## Polar metabolites in the mouse cerebellum versus cerebral cortex at 16 weeks

This page contrasts two regions dissected from the same 16-week-old PBS-perfused male and female C57BL/6NCrl mice: the cerebellum and the cerebral cortex. Polar metabolites were measured by hydrophilic-interaction liquid chromatography with negative-mode mass spectrometry.

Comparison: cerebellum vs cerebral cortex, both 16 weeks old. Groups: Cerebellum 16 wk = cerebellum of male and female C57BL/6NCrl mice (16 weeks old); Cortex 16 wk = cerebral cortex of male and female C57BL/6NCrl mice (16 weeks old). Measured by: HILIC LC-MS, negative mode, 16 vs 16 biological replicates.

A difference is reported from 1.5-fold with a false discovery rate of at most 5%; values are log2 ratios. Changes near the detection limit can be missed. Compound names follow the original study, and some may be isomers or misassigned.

Of 186 compounds tested, 12 were higher and 16 lower in “Cerebellum 16 wk” than in “Cortex 16 wk”.

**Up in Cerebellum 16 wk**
Guanine: +3.7, 16/16 agree; Cystathionine: +2.5, 16/16 agree; Cholesterol sulfate: +1.7, 16/16 agree; ADP-ribose: +1.3, 15/16 agree; N6-Acetyllysine: +1.3, 16/16 agree; Leu-Gln: +1.3, 13/16 agree; Anserine: +1.2, 16/16 agree; N-Acetylcarnosine: +1.1, 14/16 agree; Saccharopine: +0.8, 15/16 agree; gamma-Glutamylglutamine: +0.7, 15/16 agree; Uridine: +0.7, 16/16 agree; Glycerol 3-phosphate: +0.7, 14/16 agree.

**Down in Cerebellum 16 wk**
Pro-Ser: -2.6, 15/16 agree; gamma-Glutamyltyrosine: -2.2, 16/16 agree; Thr-Ala: -1.8, 16/16 agree; Uracil: -1.3, 16/16 agree; Val-Leu: -1.2, 16/16 agree; Thr-Gly: -1.1, 16/16 agree; 13,14-Dihydro-15-keto-PGE2: -1.1, 15/16 agree; Ser-Gly: -1.0, 15/16 agree; Thr-Asp: -1.0, 16/16 agree; Ser-Thr: -1.0, 12/16 agree.
Val-Ser: -0.8, 15/16 agree; Hypotaurine: -0.7, 15/16 agree; Orotic acid: -0.7, 15/16 agree; N-Acetylneuraminic acid: -0.6, 16/16 agree; Fucose 1-phosphate: -0.6, 16/16 agree; Valyl-Threonine: -0.6, 15/16 agree.

Guanine and cystathionine are much higher in the cerebellum. The histidine dipeptides anserine and N-acetylcarnosine are also higher there. Several small dipeptides, such as Pro-Ser, Thr-Ala and Val-Leu, are lower in the cerebellum than in the cortex.